== Macaca mulatta Heteroous nuclear ribonucleoprotein H1 (HNRNPH1) ==

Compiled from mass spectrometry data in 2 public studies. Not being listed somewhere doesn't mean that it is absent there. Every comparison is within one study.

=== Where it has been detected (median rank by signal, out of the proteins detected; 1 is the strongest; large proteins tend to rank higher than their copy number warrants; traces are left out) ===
  thymus — no. 67 of 6800 (1 study)
  pituitary gland — no. 120 of 7200 (1 study)
  fallopian tube — no. 130 of 6400 (1 study)
  ovary — no. 130 of 4400 (1 study)
  adrenal gland — no. 190 of 7100 (1 study)
  spleen — no. 200 of 6400 (1 study)
  cecum — no. 210 of 6500 (1 study)
  stomach — no. 210 of 6600 (1 study)
  uterus — no. 190 of 4800 (1 study)
  duodenum — no. 240 of 5900 (1 study)
  thyroid gland — no. 230 of 5000 (1 study)
  pancreas — no. 260 of 5300 (1 study)
  lung — no. 330 of 6200 (1 study)
  kidney — no. 350 of 5900 (1 study)
  supramarginal gyrus — no. 360 of 6200 (1 study)
  frontal pole — no. 430 of 6000 (1 study)
  facial skin — no. 330 of 3400 (1 study)
  superior temporal gyrus — no. 450 of 6000 (1 study)
  carotid artery — no. 450 of 4500 (1 study)
  skin of back — no. 500 of 5300 (1 study)
  hypothalamus — no. 540 of 6100 (1 study)
  ileocecum — no. 520 of 5300 (1 study)
  liver — no. 520 of 4900 (1 study)
  hippocampus — no. 570 of 5800 (1 study)
  femoral vein — no. 480 of 3300 (1 study)
  aortic arch — no. 690 of 4800 (1 study)
  femoral artery — no. 640 of 3500 (1 study)
  primary visual cortex — no. 420 of 1200 (1 study)
  dorsolateral prefrontal cortex — no. 600 of 1100 (1 study)
  skeletal muscle — no. 830 of 2000 (1 study)
  heart — no. 1400 of 3300 (1 study)